# NOB1 – RNA-binding NOB1-like protein in Arabidopsis thaliana

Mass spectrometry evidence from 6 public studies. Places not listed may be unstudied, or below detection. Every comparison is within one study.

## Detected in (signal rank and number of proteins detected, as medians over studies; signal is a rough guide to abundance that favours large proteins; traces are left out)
  seedling: #3200 of 6100 (3 studies, 1400 to 4500)
  seed: #5100 of 7800 (1 study)

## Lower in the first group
  cycloheximide (24 h) vs no cycloheximide (24 h), wild type — 15-day-old Arabidopsis thaliana Col-0 seedlings grown on MS agar with 1% sucrose — quantified only in WT 24 h (n=5)
  carbon starvation vs control with carbon — Arabidopsis thaliana Col-0 plants — 2.5× (n=4)
  nitrogen starvation vs control with nitrogen — Arabidopsis thaliana Col-0 plants — 1.8× (n=4)
  carbon starvation vs control with carbon, in atg5 knockout — Arabidopsis thaliana plants — 3.3× (n=4)
  nitrogen starvation vs control with nitrogen, in atg5 knockout — Arabidopsis thaliana plants — 2.8× (n=4); this study has 2 more such comparisons